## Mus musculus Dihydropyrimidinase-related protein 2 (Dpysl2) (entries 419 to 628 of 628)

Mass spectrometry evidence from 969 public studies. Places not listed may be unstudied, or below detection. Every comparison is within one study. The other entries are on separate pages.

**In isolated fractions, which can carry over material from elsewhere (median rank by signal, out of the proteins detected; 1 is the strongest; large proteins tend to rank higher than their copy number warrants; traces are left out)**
- retina photoreceptor segments, photoreceptor segments [rank 140 of 3000 (1 study)]
- primary myoblasts, cytoplasm [rank 170 of 3800 (1 study)]
- bone marrow-derived macrophages, phagosomes [rank 130 of 2100 (1 study)]
- small intestine, extracellular vesicles [rank 83 of 900 (1 study)]
- C2C12 cells, cytoplasm [rank 240 of 6900 (1 study)]
- pancreas, soluble fraction [rank 180 of 4000 (1 study)]
- bone marrow-derived macrophages, culture medium [rank 100 of 1200 (1 study)]
- lung, extracellular vesicles [rank 160 of 2600 (1 study)]
- iKras PDAC cells, OOPS organic phase [rank 160 of 2600 (1 study)]
- 9091 pancreatic cancer cells, culture medium [rank 160 of 2700 (1 study)]
- SCLC cells, extracellular vesicles [rank 150 of 2300 (1 study)]
- bone marrow-derived macrophages, extracellular vesicles [rank 95 of 830 (1 study)]
- gonadal white adipocytes, culture medium [rank 270 of 6900 (1 study)]
- cancer-associated fibroblasts, culture medium [rank 190 of 3400 (1 study)]
- Melan-a cells, culture medium [rank 97 of 850 (1 study)]
- fibroblasts, culture medium [rank 150 of 1900 (2 studies, 56 to 240)]
- mast cells, secretome [rank 64 of 340 (1 study)]
- Tm1 cells, culture medium [rank 110 of 940 (1 study)]
- bone marrow, cytoplasm [rank 310 of 7300 (1 study)]
- mast cell intracellular traps, secretome [rank 78 of 440 (1 study)]
- pancreatic cancer cells, culture medium [rank 200 of 2800 (1 study)]
- embryonic fibroblasts, membranes [rank 240 of 3700 (1 study)]
- brain, RNA-bound proteins (XRNAX) [rank 100 of 670 (1 study)]
- MC3T3-E1 osteoblasts, extracellular vesicles [rank 110 of 650 (1 study)]
- primary neurons, culture medium [rank 91 of 470 (1 study)]
- gastrocnemius muscle, soluble fraction [rank 280 of 4300 (1 study)]
- 4T1 cells, extracellular vesicles [rank 140 of 1100 (1 study)]
- T-cell blasts, T-cell immunological synaptosomes [rank 250 of 3300 (1 study)]
- tail tendon, high salt/SDS extract [rank 150 of 1100 (1 study)]
- small intestinal epithelial cells, cytosol [rank 320 of 4900 (1 study)]
- hepatic stellate cells, cytosol [rank 270 of 3100 (1 study)]
- C2C12 cells, nucleus [rank 380 of 5800 (1 study)]
- 8661 pancreatic cancer cells, culture medium [rank 270 of 2600 (1 study)]
- neocortex, 80S ribosomes [rank 260 of 2200 (1 study)]
- dermal fibroblasts, culture medium [rank 190 of 1200 (2 studies, 140 to 230)]
- induced regulatory T cells, cell surface [rank 300 of 2400 (1 study)]
- liver, extracellular matrix [rank 330 of 2800 (1 study)]
- triceps brachii muscle, soluble fraction [rank 170 of 720 (1 study)]
- T cells, extracellular vesicles [rank 160 of 620 (1 study)]
- embryonic fibroblasts, culture medium [rank 320 of 2200 (2 studies, 160 to 470)]
- MC38 cells, culture medium [rank 290 of 1800 (1 study)]
- brain endothelial cells, culture medium [rank 310 of 2000 (1 study)]
- iKras PDAC cells, RNA-bound proteins (OOPS interface) [rank 330 of 2200 (1 study)]
- skeletal muscle, cytosol [rank 280 of 1500 (1 study)]
- skeletal muscle, soluble fraction [rank 410 of 3100 (1 study)]
- dermal microvascular endothelial cells, extracellular vesicles [rank 430 of 3300 (1 study)]
- reprogrammed hepatocytes, culture medium [rank 310 of 1700 (1 study)]
- mesothelial cells, cytosol [rank 500 of 4200 (1 study)]
- cytotoxic T cells, culture medium [rank 240 of 1000 (1 study)]
- heart, membranes [rank 490 of 3800 (2 studies, 310 to 670)]
- Renca cells, extracellular vesicles [rank 230 of 840 (1 study)]
- liver, post-nuclear supernatant [rank 500 of 3800 (1 study)]
- intestinal organoids, mitochondria [rank 420 of 2700 (1 study)]
- brain endothelial cells, extracellular vesicles [rank 590 of 4900 (1 study)]
- kidney, nuclear extract [rank 750 of 7200 (1 study)]
- heart left ventricle, soluble fraction [rank 560 of 3800 (1 study)]
- B16-F1 cells, extracellular vesicles [rank 350 of 1500 (1 study)]
- brown adipose tissue, mitochondria [rank 600 of 4300 (1 study)]
- T-cell blasts, exosomes [rank 520 of 3100 (1 study)]
- early differentiated embryonic stem cells, chromatin [rank 600 of 4200 (1 study)]
- heart, decellularized extracellular matrix [rank 490 of 2600 (1 study)]
- adipocytes, extracellular vesicles [rank 400 of 1800 (1 study)]
- epiblast stem cells, chromatin [rank 650 of 4000 (1 study)]
- B16-F1R2 cells, extracellular vesicles [rank 420 of 1500 (1 study)]
- mesothelial cells, membranes [rank 850 of 6000 (1 study)]
- heart, mitochondria [rank 510 of 2000 (3 studies, 360 to 780)]
- neocortex, polysomes [rank 550 of 2000 (1 study)]
- urinary bladder, integral membranes [rank 540 of 1800 (1 study)]
- liver, cytoplasm [rank 1000 of 6600 (1 study)]
- bone marrow, membranes [rank 1200 of 8500 (1 study)]
- embryonic stem cells, cytosol [rank 760 of 3300 (1 study)]
- kidney, extracted fraction [rank 650 of 2300 (1 study)]
- RAW264.7 cells, phagosomes [rank 730 of 2800 (1 study)]
- small intestinal epithelial cells, membranes [rank 1100 of 6400 (1 study)]
- GT1-7 cells, mitochondria [rank 900 of 3400 (1 study)]
- liver, nuclear extract [rank 1200 of 6500 (1 study)]
- E0771 LM2 cells, plasma membrane [rank 950 of 3300 (1 study)]
- stem cells, chromatin [rank 1300 of 4300 (1 study)]

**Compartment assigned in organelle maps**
- cytoplasm [liver]

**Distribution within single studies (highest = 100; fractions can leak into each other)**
- right atrium 100, left atrium 78, left ventricle 48, right ventricle 47
- podocytes 100, glomerular endothelial cells 52, mesangial cells 31
- telencephalon 100, cerebellum 72, lung 56, heart 37, down to spleen 26
- brain 100, kidney 12, liver 11
- lung 100, thymus 83, spleen 51, kidney 1
- tendon 100, muscle-tendon junction 44, skeletal muscle 37
- microglia 100, cultured microglia 48, BV-2 cells 3
- brain 100, liver 10, kidney 10
- brain 100, lung 41, large intestine 12, subcutaneous white adipose tissue 12, down to liver 2
- sciatic nerve 100, dorsal spinal cord 96, dorsal root ganglion 41, paw skin 6
- fractions of neural stem cells: cytosol 100, whole 65, nucleus 18
- fractions of 4T1 cells: 2800 g pellet 100, large extracellular vesicles 84, small extracellular vesicles 83, blebbisomes 32, down to motile vesicles 18

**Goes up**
- low-quality vs standard-quality feeder layer, medium at 16 h — conditioned medium of lethally irradiated mouse 3T3-J2 fibroblast feeder cells — 1.8x (n=3)
- trametinib plus nintedanib (3 days) vs untreated — secreted proteins in concentrated culture supernatant of mouse 9091 pancreatic cancer cells — 2.1x (n=3)
- trametinib plus nintedanib (7 days) vs untreated — secreted proteins in concentrated culture supernatant of mouse 9091 pancreatic cancer cells — 1.6x (n=3)
- Stab1 knockout vs Stab1 wild type, both on ApoE knockout background — blood plasma of ApoE knockout mice — quantified only in ApoE-Stab1-KO (n=5)
- sorafenib vs DMSO — C2C12 mouse myotubes — 1.6x (n=3)
- 18 months vs 3 months of age, A30P transgenic — cerebrospinal fluid of mice — 4.5x (n=6)
- pexidartinib (PLX3397) microglia depletion vs untreated control — cerebrospinal fluid of 3-month-old C57BL/6J mice — 1.7x (n=9)
- DSS colitis day 10 vs healthy — decellularized extracellular matrix of colon from mice — 1.5x (n=5)
- day 3 vs day 0 of reprogramming, wild-type — mouse embryonic fibroblasts and early iPSC colonies during reprogramming with Yamanaka factors — 1.5x (n=3)
- day 3 vs day 0 of reprogramming, CYLD-deficient — mouse embryonic fibroblasts and early iPSC colonies during reprogramming with Yamanaka factors — 1.5x (n=3)
- serum/LIF steady state vs 2iL ground state — mouse E14Tg2a embryonic stem cells — 2.3x (n=3)
- 2iL to serum/LIF for 7 days vs 2iL — mouse E14Tg2a embryonic stem cells — 2.5x (n=3)
- 8 weeks high-fat diet vs 8 weeks regular chow — epididymal visceral white adipose tissue of mice — 1.9x (n=5)
- 4 weeks high-fat diet then 4 weeks chow vs 8 weeks regular chow — epididymal visceral white adipose tissue of mice — 1.6x (n=5)
- 72 h vs 0 h — mouse embryonic stem cell-derived gastruloids — 2.4x (n=3)
- 96 h vs 0 h — mouse embryonic stem cell-derived gastruloids — 3.9x (n=3)
- 120 h vs 0 h — mouse embryonic stem cell-derived gastruloids — 6.5x (n=3)
- 48 h vs 0 h — mouse embryonic stem cell-derived gastruloids — 1.7x (n=3)
- AAV wild-type Rbm20 vs PBS, in wild-type mice — hearts of mice — 1.4x (n=4)
- unilateral ureteral obstruction vs sham operation — kidney of adult mice — 3.2x (n=5)
- AML1-ETO-driven vs MLL-AF9-driven leukemia — leukemia stem cell-enriched GFP+Kit+ bone marrow cells from mice transplanted with LSK cells transduced with an oncogene — 5x (n=4)
- NRF1 knockout vs control — liver of adult C57BL/6 mice — 2.9x (n=12)
- hepatocyte Tsc1 knockout with RagA GTP vs wild type — livers of adult female mice after 24 h fasting — 1.5x (n=4)
- polypharmacy vs untreated control — liver of aged male C57BL/6J mice — 1.9x (n=8)
- day 21 vs day 7 of osteogenic differentiation — matrix vesicles isolated from extracellular matrix of MC3T3-E1 mouse osteoblast cultures — 1.4x (n=3)
- 4F mini-oocytes (day 21) vs in vivo fully grown oocytes — oocyte-like cells (mini-oocytes) induced in culture from mouse embryonic stem cells vs fully grown oocytes collected from ovaries of mice — 13x (n=3)
- 8F mini-oocytes (day 21) vs in vivo fully grown oocytes — oocyte-like cells (mini-oocytes) induced in culture from mouse embryonic stem cells vs fully grown oocytes collected from ovaries of mice — 8.3x (n=3)
- E15.5 vs E14 — neocortex lysate of CD-1 mice — 1.5x (n=3)
- E17 vs E15.5 — polysome fraction from neocortex of CD-1 mice — 1.5x (n=3)
- round spermatids vs late diplotene spermatocytes — sorted male germ cells from mouse testis — 7x (n=3)
- 4 weeks vs 1 week of age — spleen of C57BL/6J mice — 1.5x (n=10)
- smooth muscle-specific LRP1 knockout vs wild type — superior mesenteric artery of 14-week-old mice — 1.7x (n=4)
- NHWD870 (4 mg/kg, 3 weeks) vs untreated — testis of six-week-old male C57 mice — 1.3x (n=3)

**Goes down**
- LPS and IL-4 (24 h) vs naive — CD19+ B cells sorted from lymph nodes of adult C57BL/6 mice — 1.8x (n=3)
- TLR9 ligand added vs none, in wild-type B cells stimulated with anti-IgM and anti-CD40 — splenic CD23+ B cells from mice, purified and stimulated in vitro — 1.4x (n=4)
- TLR9 ligand added vs none, in Rock1 knockout B cells stimulated with anti-IgM and anti-CD40 — splenic CD23+ B cells from mice, purified and stimulated in vitro — 1.4x (n=4)
- anti-CD40 + IL-4 (40 h) vs naive — B cells purified from lymph nodes of adult C57BL/6 mice — 2.1x (n=3)
- anti-IgM + anti-CD40 (40 h) vs naive — B cells purified from lymph nodes of adult C57BL/6 mice — 1.6x (n=3)
- aged vs postnatal day 25 — brain of mice — 2x (n=3)
- LPS (48 h) vs unchallenged, wild type mice — bronchoalveolar lavage fluid of mice — 2.4x
- LPS (48 h) vs unchallenged, mannose receptor knockout mice — bronchoalveolar lavage fluid of mice — 3.3x
- insulin (10 nM, 6 h) vs untreated — conditioned serum-free medium of differentiated C2C12 myotubes — 1.8x (n=5)
- CD3/CD28 activation for 24 h vs non-stimulated, empty vector — primary CD4+ T cells from mice transduced with an empty vector — 1.5x (n=4)
- CD3/CD28 activation for 48 h vs non-stimulated, empty vector — primary CD4+ T cells from mice transduced with an empty vector — 2x (n=4)
- CD3/CD28 stimulation for 48 h vs not stimulated, Foxk1 knockout — CD8+ T cells from wild-type mice — 1.9x (n=4)
- APP transgenic vs wild type, both vehicle-treated — cortical membrane fraction of female B6C3F1/J mice, reconstituted in peptidiscs — 1.5x (n=3)
- neonatal vs normal-hearing adult — cochleae of male BALB/c mice vs cochleae of adult male BALB/c mice — 1.5x (n=3)
- CRM12 C. rodentium-attached cells (6 dpi) vs uninfected — EpCAM+ colonic epithelial cells sorted from distal colon of C57BL/6 mice — 1.7x (n=3)
- ZNG1 mutant vs wild type, both with Beng50 — cultured mouse cells with mutant ZNG1 vs cultured mouse cells with wild-type ZNG1 — 1.8x (n=4)
- CYLD-deficient vs wild-type, day 3 of reprogramming — mouse embryonic fibroblasts and early iPSC colonies during reprogramming with Yamanaka factors — 1.8x (n=3)
- CYLD-deficient vs wild-type, day 4 of reprogramming — mouse embryonic fibroblasts and early iPSC colonies during reprogramming with Yamanaka factors — 2.2x (n=3)
- 24 h of epiblast-like cell induction vs untreated — mouse embryonic stem cells (E14TG2a) differentiated towards epiblast-like cells — 1.7x (n=4)
- 48 h of epiblast-like cell induction vs untreated — mouse embryonic stem cells (E14TG2a) differentiated towards epiblast-like cells — 2.8x (n=4)
- 2iL to serum/LIF for 1 day vs 2iL — mouse E14Tg2a embryonic stem cells — 2.6x (n=3)
- NOD vs B6 strain background — mouse embryonic stem cell lines cultured in 2i medium without feeders — 1.3x (n=9)
- Ssbp1 knockout vs control — ultrapure mitochondria isolated from hearts of 17-week-old mice — 1.7x (n=5)
- wild-type Citrobacter rodentium infection vs uninfected — intestinal epithelial cells isolated from the colon of mice — 1.9x (n=2)
- Slc33a1 knockout with empty vector vs Slc33a1 cDNA add-back — Slc33a1 knockout KPK mouse lung cancer cells — 1.4x (n=3)
- lanifibranor (30 mg/kg, 21 days) vs vehicle — liver of female Lal-/- (lysosomal acid lipase-deficient) mice — 1.5x (n=4)
- H5N1 NS1 mutant (7 d) vs mock — lungs of 22-week-old C57BL/6J mice — 2.8x (n=3)
- bleomycin vs saline, in Vcan heterozygous mice — lung tissue of mice — 1.6x (n=3)
- valinomycin vs vehicle — mouse NIH-3T3 fibroblasts — 2x (n=3)
- cycloheximide vs control — mouse NIH/3T3 fibroblasts — 2x (n=4)
- postnatal day 5 vs day 2 — oocytes isolated from mouse ovaries — 1.9x (n=6)
- 24 h 2D culture of primary hepatocytes vs whole liver — primary hepatocytes isolated from liver of adult male C57BL/6NTac mice and 2D-cultured vs liver of adult male C57BL/6NTac mice — 2.5x (n=8)
- DMXAA (4 h) vs DMSO — serum-free conditioned medium of mouse RAW264.7 macrophage cells — 2.8x (n=3)
- zygotene vs leptotene spermatocytes — sorted male germ cells from mouse testis — 1.6x (n=3)

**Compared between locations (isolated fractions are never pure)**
- MoVes vs small EVs — extracellular vesicles from mouse 4T1 breast cancer cells — 4.2x lower (n=3)
- MoVes vs large EVs — extracellular vesicles from mouse 4T1 breast cancer cells — 5.4x lower (n=3)
- MDVs vs parental mitochondria, PINK1 wild-type — Mus musculus brain — 2.2x lower (n=3)
- MDVs vs parental mitochondria, PINK1 knockout — Mus musculus brain — 2.1x lower (n=3)
- pericentric heterochromatin vs whole nuclei, brain — Mus musculus brain — 150x lower (n=3)
- brain capillary fraction vs whole brain lysate — Mus musculus — 8.1x lower (n=4)
- isolated brain endothelial cells vs full brain tissue — Mus musculus — 5.7x lower (n=4)
- secretory progenitors and deep crypt secretory cells vs stem cells — Mus musculus — 6.1x higher (n=3)
- tuft cells vs secretory progenitors and deep crypt secretory cells — Mus musculus — 2.6x higher (n=3)
- GFP-positive interneurons vs GFP-negative cells, both sham — Mus musculus — 1.5x lower (n=6)
- cTECs vs mTECs — Mus musculus — 1.4x higher (n=3)
- dorsal spinal cord vs dorsal root ganglia — Mus musculus — 2.3x higher (n=6)
- BFP-positive vs reporter-negative cells — FACS-sorted cells from mouse embryonic stem cell-derived gastruloids — 5.4x lower (n=3)
- RFP-positive vs reporter-negative cells — FACS-sorted cells from mouse embryonic stem cell-derived gastruloids — 1.6x lower (n=3)
- kidney vs brain — Mus musculus — 8.7x lower (n=2)
- kidney vs brain — Mus musculus — 10x lower (n=2)
- kidney vs liver, ZT4 — Mus musculus nuclear extract — 2x higher (n=3)
- kidney vs liver, ZT7 — Mus musculus nuclear extract — 2.6x higher (n=3)
- left atrium vs left ventricle — heart tissue of mice — 1.6x higher (n=3)
- liver vs brain — Mus musculus — 9.3x lower (n=2)
- liver vs brain — Mus musculus — 9.7x lower (n=2)
- lung vs kidney — Mus musculus — 180x higher (n=3)
- lung vs liver — Mus musculus membranes — 68x higher (n=3)
- lung vs liver, ZT7 — Mus musculus nuclear extract — 57x higher (n=3)
- lung vs liver, ZT10 — Mus musculus nuclear extract — 20x higher (n=3)
- mesangial cells vs endothelial cells — Mus musculus — 1.6x lower (n=5)
- nucleus vs whole cell input — mouse neural stem cells — 3.5x lower (n=4)
- nucleus vs cytosol — mouse neural stem cells — 5.5x lower (n=4)
- sorted mast cells vs total peritoneal exudate cells — Mus musculus — 4.5x higher (n=6)
- preCFU-E vs preMegE, both wild type — Mus musculus — 3.3x lower (n=3)
- outer nuclear layer vs photoreceptor segments, in control mice — Mus musculus — 1.9x higher (n=6)
- right atrium vs right ventricle — heart tissue of mice — 2.1x higher (n=3)
- epithelial cell-enriched fraction vs whole jejunum tissue — Mus musculus — 4.4x lower (n=9)
- exosomes vs parental cell lysate — Mus musculus T-cell blasts — 2.1x lower (n=3)
- TIS vs parental cell lysate — Mus musculus T-cell blasts — 1.7x lower (n=3)
- telencephalon vs cerebellum — Mus musculus — 1.3x higher (n=4)
- tendon vs central muscle — soleus muscle of mice, dissected into parts — 2.6x higher (n=4)
- tendon vs muscle-tendon junction — soleus muscle of mice, dissected into parts — 2x higher (n=4)

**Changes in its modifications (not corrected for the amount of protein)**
- S288 phosphorylation (O08553): K3 tauopathy transgenic vs wild type, both vehicle-treated — brain hemispheres of mice — 1.3x higher (n=4)
- S402 phosphorylation (O08553): 32 °C vs 37 °C, both in 350 mOsm/l medium — quiescent primary lung fibroblasts from mice, grown to confluence in culture — 1.5x lower (n=2)
- S522 phosphorylation (O08553): Ybx1 shRNA knockdown vs non-targeting shRNA — mouse Ba/F3 pro-B cells expressing JAK2 V617F — 1.9x higher (n=4)
- S522 phosphorylation (O08553): 72 h of epiblast-like cell induction vs untreated — mouse embryonic stem cells (E14TG2a) differentiated towards epiblast-like cells — quantified only in 72 h (n=4)
- S537 and/or S540 phosphorylation (O08553): P301S (PS19) tauopathy model vs wild type — brain (anterior left hemisphere) of mice — 1.7x higher (n=4)
- S540 phosphorylation (O08553): day 3 vs day 1 after plating, Erk1 R84H — mouse NIH3T3 cell clones stably expressing human Erk1 — 3.6x lower (n=3)
- S542 phosphorylation (O08553): P301S (PS19) tauopathy model vs wild type — brain (anterior left hemisphere) of mice — 2x higher (n=4)
- S542 phosphorylation (O08553): Sh3rf3 knockout vs wild type — prefrontal cortex of mice — 31x higher (n=3)
- S570 phosphorylation (O08553): K3 tauopathy transgenic vs wild type, both vehicle-treated — brain hemispheres of mice — 1.8x higher (n=4)
- T509 phosphorylation (O08553): dexamethasone vs untreated, both insulin-stimulated — mouse 3T3-L1 adipocytes differentiated in culture — 3.3x lower (n=4)
- T509 phosphorylation (O08553): TNF vs untreated, both unstimulated — mouse 3T3-L1 adipocytes differentiated in culture — 1.8x higher (n=4)
- T509 phosphorylation (O08553): HBSS starvation (1 h) vs fed DMEM, in ULK1-re-expressing cells — ULK1/ULK2 double knockout mouse embryonic fibroblasts — 2x higher (n=5)
- T514 phosphorylation (O08553): HBSS starvation (1 h) vs fed DMEM, in ULK1-re-expressing cells — ULK1/ULK2 double knockout mouse embryonic fibroblasts — 2.2x higher (n=5)
- T514 and/or S518 phosphorylation (O08553): insulin stimulation vs no insulin, both untreated — 3T3-L1 adipocytes differentiated in culture from fibroblasts — 2.6x lower (n=4)